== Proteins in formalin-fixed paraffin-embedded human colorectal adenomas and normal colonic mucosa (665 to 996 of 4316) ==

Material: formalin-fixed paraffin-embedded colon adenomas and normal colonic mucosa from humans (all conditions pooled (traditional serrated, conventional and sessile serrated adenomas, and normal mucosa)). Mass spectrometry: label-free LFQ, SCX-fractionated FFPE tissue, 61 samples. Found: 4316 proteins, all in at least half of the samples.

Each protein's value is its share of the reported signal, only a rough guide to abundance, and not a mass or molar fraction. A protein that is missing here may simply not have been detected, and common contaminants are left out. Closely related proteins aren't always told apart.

DDB1 (DNA damage-binding protein 1) [Q16531]: 0.02%; SARS1 (Serine--tRNA ligase, cytoplasmic) [P49591]: 0.019%; SERPINC1 (Antithrombin-III) [P01008]: 0.019%; VASP (Vasodilator-stimulated phosphoprotein) [P50552]: 0.019%; KARS1 (Lysine--tRNA ligase) [Q15046]: 0.019%; LAD1 (Ladinin-1) [O00515]: 0.019%; SULT1A4/SULT1A3 (Sulfotransferase 1A4) [P0DMN0]: 0.019%; UPF1 (Regulator of nonsense transcripts 1) [Q92900]: 0.019%; MLEC (Malectin) [Q14165]: 0.019%; AKR7A2 (Aflatoxin B1 aldehyde reductase member 2) [O43488]: 0.019%, detected in 60 of 61; IDH3A (Isocitrate dehydrogenase [NAD] subunit alpha, mitochondrial) [P50213]: 0.019%; PDHB (Pyruvate dehydrogenase E1 component subunit beta, mitochondrial) [P11177]: 0.019%; ATP5ME (ATP synthase F(0) complex subunit e, mitochondrial) [P56385]: 0.019%; SHMT2 (Serine hydroxymethyltransferase, mitochondrial) [P34897]: 0.019%; HEL-S-95n (Sorbitol dehydrogenase) [V9HW89]: 0.019%; ME2 (NAD-dependent malic enzyme, mitochondrial) [P23368]: 0.019%; PKP2 (Plakophilin-2) [Q99959]: 0.019%; LGALS3BP (Galectin-3-binding protein) [Q08380]: 0.018%; LMAN1 (Protein ERGIC-53) [P49257]: 0.018%; SSBP1 (Single-stranded DNA-binding protein, mitochondrial) [Q04837]: 0.018%; UBE2V1 (Ubiquitin-conjugating enzyme E2 variant 1) [Q13404]: 0.018%; STOML2 (Stomatin-like protein 2, mitochondrial) [Q9UJZ1]: 0.018%; APMAP (Adipocyte plasma membrane-associated protein) [Q9HDC9]: 0.018%; ITLN1 (Intelectin-1) [Q8WWA0]: 0.018%; EIF3C/EIF3CL (Eukaryotic translation initiation factor 3 subunit C) [Q99613]: 0.018%.
RPL10 (Large ribosomal subunit protein uL16) [P27635]: 0.018%; CPT2 (Carnitine O-palmitoyltransferase 2, mitochondrial) [P23786]: 0.018%; GLOD4 [Q9Y3E8]: 0.018%; HK2 (Hexokinase-2) [P52789]: 0.018%; PSMC5 (26S proteasome regulatory subunit 8) [P62195]: 0.018%; SF3B3 (Splicing factor 3B subunit 3) [Q15393]: 0.018%; SDHB (Succinate dehydrogenase [ubiquinone] iron-sulfur subunit, mitochondrial) [P21912]: 0.018%; RPS6KA1 (Ribosomal protein S6 kinase alpha-1) [Q15418]: 0.018%; PRELP (Prolargin) [P51888]: 0.018%; ALDH6A1 (Methylmalonate-semialdehyde/malonate-semialdehyde dehydrogenase [acylating], mitochondrial) [Q02252]: 0.018%; APEX1 (DNA repair nuclease/redox regulator APEX1) [P27695]: 0.018%; PACSIN2 (Protein kinase C and casein kinase substrate in neurons protein 2) [Q9UNF0]: 0.018%; SNRPD3 (Small nuclear ribonucleoprotein Sm D3) [P62318]: 0.018%; ATP6V1A (V-type proton ATPase catalytic subunit A) [P38606]: 0.018%; ITGB2 (Integrin beta-2) [P05107]: 0.018%; HPX (Hemopexin) [P02790]: 0.018%; CRYZ (Quinone oxidoreductase) [Q08257]: 0.018%; MPST (3-mercaptopyruvate sulfurtransferase) [P25325]: 0.018%; GALE (UDP-glucose 4-epimerase) [Q14376]: 0.018%; TPR (Nucleoprotein TPR) [P12270]: 0.018%; APOBR (Apolipoprotein B receptor) [Q0VD83]: 0.018%; OPA1 (Dynamin-like GTPase OPA1, mitochondrial) [O60313]: 0.018%; PPA2 (Inorganic pyrophosphatase 2, mitochondrial) [Q9H2U2]: 0.018%; SSB (Lupus La protein) [P05455]: 0.018%; SLC25A13 (Electrogenic aspartate/glutamate antiporter SLC25A13, mitochondrial) [Q9UJS0]: 0.018%.
CROCC (Rootletin) [Q5TZA2]: 0.018%, detected in 59 of 61; VILL (Villin-like protein) [O15195]: 0.017%; NARS1 (Asparagine--tRNA ligase, cytoplasmic) [O43776]: 0.017%; EIF3B (Eukaryotic translation initiation factor 3 subunit B) [P55884]: 0.017%; LPP (Lipoma-preferred partner) [Q93052]: 0.017%; CDC37 (Hsp90 co-chaperone Cdc37) [Q16543]: 0.017%; RPS5 (Small ribosomal subunit protein uS7) [P46782]: 0.017%; NUCKS1 (Nuclear ubiquitous casein and cyclin-dependent kinase substrate 1) [Q9H1E3]: 0.017%, detected in 59 of 61; ANPEP (Aminopeptidase N) [P15144]: 0.017%; PSMD3 (26S proteasome non-ATPase regulatory subunit 3) [O43242]: 0.017%; NAP1L4 (Nucleosome assembly protein 1-like 4) [Q99733]: 0.017%; ACSL5 (Long-chain-fatty-acid--CoA ligase 5) [Q9ULC5]: 0.017%; EEF1B2 (Elongation factor 1-beta) [P24534]: 0.017%; EHD4 (EH domain-containing protein 4) [Q9H223]: 0.017%; HUWE1 (E3 ubiquitin-protein ligase HUWE1) [Q7Z6Z7]: 0.017%; RPL38 (Large ribosomal subunit protein eL38) [P63173]: 0.017%; HEXB (Beta-hexosaminidase subunit beta) [P07686]: 0.017%; RUVBL2 (RuvB-like 2) [Q9Y230]: 0.017%; LAMC1 (Laminin subunit gamma-1) [P11047]: 0.017%; CTSG (Cathepsin G) [P08311]: 0.017%; MPO (Myeloperoxidase) [P05164]: 0.017%; PCCA (Propionyl-CoA carboxylase alpha chain, mitochondrial) [P05165]: 0.017%; LMO7 (LIM domain 7) [E9PMS6]: 0.017%; DBNL (Drebrin-like protein) [Q9UJU6]: 0.017%; PGM2 (Phosphopentomutase) [Q96G03]: 0.017%.
S100A14 (Protein S100-A14) [Q9HCY8]: 0.017%; RPL36 (Large ribosomal subunit protein eL36) [Q9Y3U8]: 0.017%; RPL30 (Large ribosomal subunit protein eL30) [P62888]: 0.017%; S100A8 (Protein S100-A8) [P05109]: 0.017%; HSDL2 (Hydroxysteroid dehydrogenase-like protein 2) [Q6YN16]: 0.016%; DCTN1 (Dynactin subunit 1) [Q14203]: 0.016%; EPCAM (Epithelial cell adhesion molecule) [P16422]: 0.016%; PRDX4 (Peroxiredoxin-4) [Q13162]: 0.016%; LRRFIP1 (Leucine-rich repeat flightless-interacting protein 1) [Q32MZ4]: 0.016%; SUCLA2 (Succinyl-CoA ligase subunit beta) [B7ZAF6]: 0.016%; PSMA3 (Proteasome subunit alpha type-3) [P25788]: 0.016%; RPS21 (Small ribosomal subunit protein eS21) [P63220]: 0.016%; RCN1 (Reticulocalbin-1) [Q15293]: 0.016%; RPS17 (Small ribosomal subunit protein eS17) [P08708]: 0.016%; MTDH (Protein LYRIC) [Q86UE4]: 0.016%; LONP1 (Lon protease homolog, mitochondrial) [P36776]: 0.016%; CD9 (CD9 antigen) [P21926]: 0.016%; EIF4B (Eukaryotic translation initiation factor 4B) [P23588]: 0.016%; TPD52L2 (Tumor protein D54) [O43399]: 0.016%; MYO1A (Unconventional myosin-Ia) [Q9UBC5]: 0.016%; PFKP (ATP-dependent 6-phosphofructokinase, platelet type) [Q01813]: 0.016%; FAM3D (Protein FAM3D) [Q96BQ1]: 0.016%; SEPTIN11 (Septin-11) [Q9NVA2]: 0.016%; RUVBL1 (RuvB-like 1) [Q9Y265]: 0.016%; RPS23 (Small ribosomal subunit protein uS12) [P62266]: 0.016%.
CCAR2 (Cell cycle and apoptosis regulator protein 2) [Q8N163]: 0.016%; MZB1 (Marginal zone B- and B1-cell-specific protein) [Q8WU39]: 0.016%; GARS1 (Glycine--tRNA ligase) [P41250]: 0.016%; CAV1 (Caveolin-1) [Q03135]: 0.016%; EIF3E (Eukaryotic translation initiation factor 3 subunit E) [P60228]: 0.016%; RPS15 (Small ribosomal subunit protein uS19) [P62841]: 0.016%; SULT1B1 (Sulfotransferase 1B1) [O43704]: 0.016%; CPNE3 (Copine-3) [O75131]: 0.016%; PSMB2 (Proteasome subunit beta type-2) [P49721]: 0.016%; NDRG1 (Protein NDRG1) [Q92597]: 0.016%; RBM14 (RNA-binding protein 14) [Q96PK6]: 0.016%; AP1G1 (AP-1 complex subunit gamma-1) [O43747]: 0.016%; IMPDH2 (Inosine-5'-monophosphate dehydrogenase 2) [P12268]: 0.016%; SNX2 (Sorting nexin-2) [O60749]: 0.016%; PYCARD (Apoptosis-associated speck-like protein containing a CARD) [Q9ULZ3]: 0.016%; ARHGDIB (Rho GDP-dissociation inhibitor 2) [P52566]: 0.016%; LYZ (Lysozyme C) [P61626]: 0.016%, detected in 58 of 61; GNG12 (Guanine nucleotide-binding protein G(I)/G(S)/G(O) subunit gamma-12) [Q9UBI6]: 0.016%; PGLS (6-phosphogluconolactonase) [O95336]: 0.016%; ERO1A (ERO1-like protein alpha) [Q96HE7]: 0.015%; EPHX1 (Epoxide hydrolase 1) [P07099]: 0.015%; ABHD11 (sn-1-specific diacylglycerol lipase ABHD11) [Q8NFV4]: 0.015%; ACO1 (Cytoplasmic aconitate hydratase) [P21399]: 0.015%; SF3A1 (Splicing factor 3A subunit 1) [Q15459]: 0.015%; DCTN2 (Dynactin subunit 2) [Q13561]: 0.015%.
CDK1 (Cyclin-dependent kinase 1) [P06493]: 0.015%; CAMK2D (Calcium/calmodulin-dependent protein kinase type II subunit delta) [Q13557]: 0.015%; MYO6 (Unconventional myosin-VI) [A0A0D9SGC1]: 0.015%; PSMD13 (26S proteasome non-ATPase regulatory subunit 13) [Q9UNM6]: 0.015%; ADD3 (Gamma-adducin) [Q9UEY8]: 0.015%; HARS1 (Histidine--tRNA ligase, cytoplasmic) [P12081]: 0.015%; XPO1 (Exportin-1) [O14980]: 0.015%; CLTA (Clathrin light chain A) [P09496]: 0.015%; DDX5 (Probable ATP-dependent RNA helicase DDX5) [P17844]: 0.015%; ALDH7A1 (Alpha-aminoadipic semialdehyde dehydrogenase) [P49419]: 0.015%; TARS1 (Threonine--tRNA ligase 1, cytoplasmic) [P26639]: 0.015%; PSMA2 (Proteasome subunit alpha type-2) [P25787]: 0.015%; FDPS (Farnesyl pyrophosphate synthase) [P14324]: 0.015%; ARF5 (ADP-ribosylation factor 5) [P84085]: 0.015%; SCP2 (Sterol carrier protein 2) [P22307]: 0.015%; FAM98B (Protein FAM98B) [Q52LJ0]: 0.015%; AHCYL2 (Adenosylhomocysteinase 3) [Q96HN2]: 0.015%; SRSF2 (Serine/arginine-rich splicing factor 2) [Q01130]: 0.015%; PCCB (Propionyl-CoA carboxylase beta chain, mitochondrial) [P05166]: 0.015%; AP1B1 (AP-1 complex subunit beta-1) [Q10567]: 0.014%; TMOD3 (Tropomodulin-3) [Q9NYL9]: 0.014%; GART (Trifunctional purine biosynthetic protein adenosine-3) [P22102]: 0.014%; TJP2 [A0A024R233]: 0.014%; ATP5PF (ATP synthase peripheral stalk subunit F6, mitochondrial) [P18859]: 0.014%; SRPRB (Signal recognition particle receptor subunit beta) [Q9Y5M8]: 0.014%.
AFG3L2 (Mitochondrial inner membrane m-AAA protease component AFG3L2) [Q9Y4W6]: 0.014%; SEC61A1/SEC61A2 (Protein transport protein Sec61 subunit alpha isoform 1) [P61619]: 0.014%; DPYSL3 (DPYSL3 protein) [Q6DEN2]: 0.014%; PGM5 (Phosphoglucomutase-like protein 5) [Q15124]: 0.014%; HNRNPF (Heterogeneous nuclear ribonucleoprotein F) [P52597]: 0.014%; ERAP1 (Aminopeptidase) [A0A075BSP6]: 0.014%; PDLIM5 (PDZ and LIM domain protein 5) [Q96HC4]: 0.014%; APOA2 (Apolipoprotein A-II) [P02652]: 0.014%; CTSB (Cathepsin B) [P07858]: 0.014%; SSR4 (Translocon-associated protein subunit delta) [P51571]: 0.014%; NDUFA9 (NADH dehydrogenase [ubiquinone] 1 alpha subcomplex subunit 9, mitochondrial) [Q16795]: 0.014%; OLA1 (Obg-like ATPase 1) [Q9NTK5]: 0.014%; CLC (Galectin-10) [Q05315]: 0.014%, detected in 59 of 61; ATP6V1B2 (V-type proton ATPase subunit B, brain isoform) [P21281]: 0.014%; APEH (Acylamino-acid-releasing enzyme) [P13798]: 0.014%; ERLIN2 (Erlin-2) [O94905]: 0.014%; GOLM1 (Golgi membrane protein 1) [Q8NBJ4]: 0.014%; DPP3 (Dipeptidyl peptidase 3) [Q9NY33]: 0.014%; EFTUD2 (116 kDa U5 small nuclear ribonucleoprotein component) [Q15029]: 0.014%; PSMB3 (Proteasome subunit beta type-3) [P49720]: 0.014%; GATD3 (Glutamine amidotransferase-like class 1 domain-containing protein 3, mitochondrial) [P0DPI2]: 0.014%; HSD17B12 (Very-long-chain 3-oxoacyl-CoA reductase) [Q53GQ0]: 0.014%; EIF4A2 (Eukaryotic initiation factor 4A-II) [Q14240]: 0.014%; HIBCH (3-hydroxyisobutyryl-CoA hydrolase, mitochondrial) [Q6NVY1]: 0.014%; C1QBP (Complement component 1 Q subcomponent-binding protein, mitochondrial) [Q07021]: 0.014%.
CALU (Calumenin) [O43852]: 0.014%; B3KSQ1 (Very-long-chain enoyl-CoA reductase): 0.014%; KCTD12 (BTB/POZ domain-containing protein KCTD12) [Q96CX2]: 0.014%; MAT2A (S-adenosylmethionine synthase isoform type-2) [P31153]: 0.014%; CHCHD3 (MICOS complex subunit MIC19) [Q9NX63]: 0.014%; RANBP2 (E3 SUMO-protein ligase RanBP2) [P49792]: 0.014%; CMAS (N-acylneuraminate cytidylyltransferase) [Q8NFW8]: 0.014%; PSMC6 (26S proteasome regulatory subunit 10B) [P62333]: 0.014%; PAICS (Bifunctional phosphoribosylaminoimidazole carboxylase/phosphoribosylaminoimidazole succinocarboxamide synthetase) [P22234]: 0.014%; ARPC3 (Actin-related protein 2/3 complex subunit 3) [O15145]: 0.014%; PSMD6 (26S proteasome non-ATPase regulatory subunit 6) [Q15008]: 0.014%; SUCLG1 (Succinate--CoA ligase [ADP/GDP-forming] subunit alpha, mitochondrial) [P53597]: 0.014%; IVD (Isovaleryl-CoA dehydrogenase, mitochondrial) [P26440]: 0.014%; ZG16 (Zymogen granule membrane protein 16) [O60844]: 0.013%, detected in 60 of 61; FHL1 (Four and a half LIM domains protein 1) [Q13642]: 0.013%, detected in 60 of 61; VAPB (Vesicle-associated membrane protein-associated protein B/C) [O95292]: 0.013%; ALDOC (Fructose-bisphosphate aldolase C) [P09972]: 0.013%; FTL (Ferritin light chain) [P02792]: 0.013%; PSMB7 (Proteasome subunit beta type-7) [Q99436]: 0.013%; RPL32 (Large ribosomal subunit protein eL32) [P62910]: 0.013%; DYNC1I2 (Cytoplasmic dynein 1 intermediate chain 2) [Q13409]: 0.013%; TMED9 (Transmembrane emp24 domain-containing protein 9) [Q9BVK6]: 0.013%; SMC3 (Structural maintenance of chromosomes protein 3) [Q9UQE7]: 0.013%; SRSF7 (Serine/arginine-rich splicing factor 7) [Q16629]: 0.013%, detected in 60 of 61; SNRPD2 (Small nuclear ribonucleoprotein Sm D2) [P62316]: 0.013%.
LARS1 (Leucine--tRNA ligase, cytoplasmic) [Q9P2J5]: 0.013%; SNRPB/SNRPN (Small nuclear ribonucleoprotein-associated proteins B and B') [P14678]: 0.013%; TFRC (Transferrin receptor protein 1) [P02786]: 0.013%; ANXA13 (Annexin) [Q6FHB6]: 0.013%; SPTB (Spectrin beta chain, erythrocytic) [P11277]: 0.013%; EHD1 (EH domain-containing protein 1) [Q9H4M9]: 0.013%; ACY1 (Aminoacylase-1) [Q03154]: 0.013%; KHDRBS1 (KH domain-containing, RNA-binding, signal transduction-associated protein 1) [Q07666]: 0.013%; DNPEP (Aspartyl aminopeptidase) [Q9ULA0]: 0.013%; TBCA (Tubulin-specific chaperone A) [O75347]: 0.013%; PARP4 (Protein mono-ADP-ribosyltransferase PARP4) [Q9UKK3]: 0.013%; S100A13 (Protein S100-A13) [Q99584]: 0.013%; SCARB2 (Lysosome membrane protein 2) [Q14108]: 0.013%; PGRMC2 (Membrane-associated progesterone receptor component 2) [O15173]: 0.013%; GSS (Glutathione synthetase) [P48637]: 0.013%; BGN (Biglycan) [P21810]: 0.013%; CD2AP (CD2-associated protein) [Q9Y5K6]: 0.013%; YARS1 (Tyrosine--tRNA ligase, cytoplasmic) [P54577]: 0.013%; MAPRE1 (Microtubule-associated protein RP/EB family member 1) [Q15691]: 0.012%; CTSZ (Cathepsin Z) [Q9UBR2]: 0.012%; TES (Testin) [Q9UGI8]: 0.012%; CD44 (CD44 antigen) [P16070]: 0.012%; EIF3I (Eukaryotic translation initiation factor 3 subunit I) [Q13347]: 0.012%; AK1 (Adenylate kinase isoenzyme 1) [P00568]: 0.012%; COL3A1 (Collagen alpha-1(III) chain) [P02461]: 0.012%, detected in 57 of 61.
MAPK1 (Mitogen-activated protein kinase 1) [P28482]: 0.012%; PADI2 (Protein-arginine deiminase type-2) [Q9Y2J8]: 0.012%; MAPK3 (Mitogen-activated protein kinase 3) [P27361]: 0.012%; PALLD (Palladin) [Q8WX93]: 0.012%; SYNGR2 (Synaptogyrin-2) [O43760]: 0.012%; SARNP (SAP domain-containing ribonucleoprotein) [P82979]: 0.012%; AKR7A3 (Aldo-keto reductase family 7 member A3) [O95154]: 0.012%; EHHADH (Peroxisomal bifunctional enzyme) [Q08426]: 0.012%; AKR1B1 (Aldo-keto reductase family 1 member B1) [P15121]: 0.012%; ATP2A3 (Sarcoplasmic/endoplasmic reticulum calcium ATPase 3) [Q93084]: 0.012%; SRRM2 (Serine/arginine repetitive matrix protein 2) [Q9UQ35]: 0.012%; PRPH (Peripherin) [P41219]: 0.012%; NAGK (N-acetyl-D-glucosamine kinase) [Q9UJ70]: 0.012%; SNRNP70 (U1 small nuclear ribonucleoprotein 70 kDa) [P08621]: 0.012%; INF2 (Inverted formin-2) [Q27J81]: 0.012%; TRIM25 (E3 ubiquitin/ISG15 ligase TRIM25) [Q14258]: 0.012%; ORM1 (Alpha-1-acid glycoprotein 1) [P02763]: 0.012%, detected in 59 of 61; TNKS1BP1 (182 kDa tankyrase-1-binding protein) [Q9C0C2]: 0.012%; ALDH3A2 (Aldehyde dehydrogenase family 3 member A2) [P51648]: 0.012%; CAD (Multifunctional protein CAD) [P27708]: 0.012%; PSMC3 (26S proteasome regulatory subunit 6A) [R4GNH3]: 0.012%; USP14 (Ubiquitin carboxyl-terminal hydrolase 14) [P54578]: 0.012%; EIF3H (Eukaryotic translation initiation factor 3 subunit H) [O15372]: 0.012%; FTH1 (Ferritin heavy chain) [P02794]: 0.012%; LBR (Delta(14)-sterol reductase LBR) [Q14739]: 0.012%.
NDUFS2 (NADH dehydrogenase [ubiquinone] iron-sulfur protein 2, mitochondrial) [O75306]: 0.012%; LRRC47 (Leucine-rich repeat-containing protein 47) [Q8N1G4]: 0.012%; BCAS1 (Breast carcinoma-amplified sequence 1) [O75363]: 0.012%; FARSA (Phenylalanine--tRNA ligase alpha subunit) [Q9Y285]: 0.012%; ALAD (Delta-aminolevulinic acid dehydratase) [P13716]: 0.012%; TYMP (Thymidine phosphorylase) [P19971]: 0.012%; RNASE2 (Non-secretory ribonuclease) [P10153]: 0.012%, detected in 59 of 61; DIAPH1 (Protein diaphanous homolog 1) [O60610]: 0.012%; EPS8 (Epidermal growth factor receptor kinase substrate 8) [Q12929]: 0.012%; PSMD1 (26S proteasome non-ATPase regulatory subunit 1) [Q99460]: 0.012%; PKP3 (Plakophilin-3) [Q9Y446]: 0.012%; LUC7L2 (Luc7-like protein) [A0A0A6YYJ8]: 0.012%; SSR1 (Translocon-associated protein subunit alpha) [P43307]: 0.012%; CBX3 (Chromobox protein homolog 3) [Q13185]: 0.012%; SMC1A (Structural maintenance of chromosomes protein 1A) [Q14683]: 0.012%; CTSS (Cathepsin S) [P25774]: 0.012%; FERMT3 (Fermitin family homolog 3) [Q86UX7]: 0.012%; SLK (STE20-like serine/threonine-protein kinase) [Q9H2G2]: 0.012%; NAPRT (Nicotinate phosphoribosyltransferase) [Q6XQN6]: 0.012%; SEC24C (Protein transport protein Sec24C) [P53992]: 0.012%; NSFL1C (NSFL1 cofactor p47) [Q9UNZ2]: 0.012%; FBP1 (Fructose-1,6-bisphosphatase 1) [P09467]: 0.012%; ETFDH (Electron transfer flavoprotein-ubiquinone oxidoreductase, mitochondrial) [Q16134]: 0.012%; EIF2S3/EIF2S3B (Eukaryotic translation initiation factor 2 subunit 3) [P41091]: 0.012%; ACTR1A (Alpha-centractin) [P61163]: 0.012%.
NCKAP1 (Nck-associated protein 1) [Q9Y2A7]: 0.012%; AP3B1 (AP-3 complex subunit beta-1) [O00203]: 0.012%; HSPH1 (Heat shock protein 105 kDa) [Q92598]: 0.012%; RBP4 (Retinol-binding protein 4) [P02753]: 0.011%, detected in 46 of 61; NAPA (Alpha-soluble NSF attachment protein) [P54920]: 0.011%; PSMB8 (Proteasome subunit beta type-8) [P28062]: 0.011%; PSPC1 (Paraspeckle component 1) [Q8WXF1]: 0.011%; EIF3F (Eukaryotic translation initiation factor 3 subunit F) [O00303]: 0.011%; CYB5A (Cytochrome b5) [P00167]: 0.011%; TMX1 (Thioredoxin-related transmembrane protein 1) [Q9H3N1]: 0.011%; HSD17B11 (Estradiol 17-beta-dehydrogenase 11) [Q8NBQ5]: 0.011%; SH3BGRL (Adapter SH3BGRL) [O75368]: 0.011%; CORO1C (Coronin-1C) [Q9ULV4]: 0.011%; MYL9 (Myosin regulatory light polypeptide 9) [P24844]: 0.011%, detected in 60 of 61; CLINT1 (Clathrin interactor 1) [Q14677]: 0.011%; BDH1 (D-beta-hydroxybutyrate dehydrogenase, mitochondrial) [Q02338]: 0.011%; WASHC2A (WASH complex subunit 2A) [Q641Q2]: 0.011%; GPX2 (Glutathione peroxidase 2) [P18283]: 0.011%; STOM (Stomatin) [P27105]: 0.011%; GOLGB1 (Golgin subfamily B member 1) [Q14789]: 0.011%; B4DLN1 (Mitochondrial dicarboxylate carrier): 0.011%; EIF2S2 (Eukaryotic translation initiation factor 2 subunit 2) [P20042]: 0.011%; ZYX (Zyxin) [Q15942]: 0.011%; BANF1 (Barrier-to-autointegration factor) [O75531]: 0.011%; G6PD (Glucose-6-phosphate 1-dehydrogenase) [P11413]: 0.011%.
TWF1 (Twinfilin-1) [Q12792]: 0.011%; NUDC (Nuclear migration protein nudC) [Q9Y266]: 0.011%; CAPZA2 (F-actin-capping protein subunit alpha-2) [P47755]: 0.011%; SRSF9 (Serine/arginine-rich splicing factor 9) [Q13242]: 0.011%; NQO1 (NAD(P)H dehydrogenase [quinone] 1) [P15559]: 0.011%, detected in 60 of 61; HINT1 (Adenosine 5'-monophosphoramidase HINT1) [P49773]: 0.011%, detected in 59 of 61; VAMP3 (Vesicle-associated membrane protein 3) [Q15836]: 0.011%; PSMC4 (26S proteasome regulatory subunit 6B) [P43686]: 0.011%; HM13 (Signal peptide peptidase) [Q8TCT9]: 0.011%; NMES1 (Normal mucosa of esophagus-specific gene 1 protein) [Q9C002]: 0.011%, detected in 60 of 61; ACADM (Medium-chain specific acyl-CoA dehydrogenase, mitochondrial) [P11310]: 0.011%; GNA11 (Guanine nucleotide-binding protein subunit alpha-11) [P29992]: 0.011%; ARPC5 (Actin-related protein 2/3 complex subunit 5) [O15511]: 0.011%; HBG1 (Hemoglobin subunit gamma-1) [P69891]: 0.011%; STRAP (Serine-threonine kinase receptor-associated protein) [Q9Y3F4]: 0.011%; RPS24 (Small ribosomal subunit protein eS24) [P62847]: 0.011%; SPTA1 (Spectrin alpha chain, erythrocytic 1) [P02549]: 0.011%; NDUFV1 (NADH dehydrogenase [ubiquinone] flavoprotein 1, mitochondrial) [P49821]: 0.011%; PPP1CA (Serine/threonine-protein phosphatase PP1-alpha catalytic subunit) [P62136]: 0.011%; UTRN (Utrophin) [P46939]: 0.011%; CP (Ceruloplasmin) [P00450]: 0.011%; OTUB1 (Ubiquitin thioesterase OTUB1) [Q96FW1]: 0.011%; NDUFV2 (NADH dehydrogenase [ubiquinone] flavoprotein 2, mitochondrial) [P19404]: 0.011%; REG4 (Regenerating islet-derived protein 4) [Q9BYZ8]: 0.011%, detected in 59 of 61; ESD (S-formylglutathione hydrolase) [P10768]: 0.011%.
SNRPA (U1 small nuclear ribonucleoprotein A) [P09012]: 0.011%, detected in 60 of 61; ABCC3 (ATP-binding cassette sub-family C member 3) [O15438]: 0.011%; PSMC1 (26S proteasome regulatory subunit 4) [P62191]: 0.011%; TXNL1 (Thioredoxin-like protein 1) [O43396]: 0.011%; FLII (Protein flightless-1 homolog) [Q13045]: 0.011%; RPS27 (Small ribosomal subunit protein eS27) [P42677]: 0.011%; PTGES3 (Prostaglandin E synthase 3) [Q15185]: 0.011%.